## Paracoccidioides brasiliensis PADG_00615 (Proteasome subunit alpha type) [C1G175]

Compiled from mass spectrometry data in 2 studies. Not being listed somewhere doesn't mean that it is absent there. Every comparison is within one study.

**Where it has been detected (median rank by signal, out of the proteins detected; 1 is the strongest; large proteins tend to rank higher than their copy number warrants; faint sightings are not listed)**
- cultured cells: #570 of 1800 (1 study)
- yeast cells: #740 of 1200 (1 study)

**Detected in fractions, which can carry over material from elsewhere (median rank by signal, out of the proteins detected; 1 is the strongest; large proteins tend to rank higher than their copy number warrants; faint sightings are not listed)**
- cultured cells, extracellular vesicles: #23 of 660 (1 study)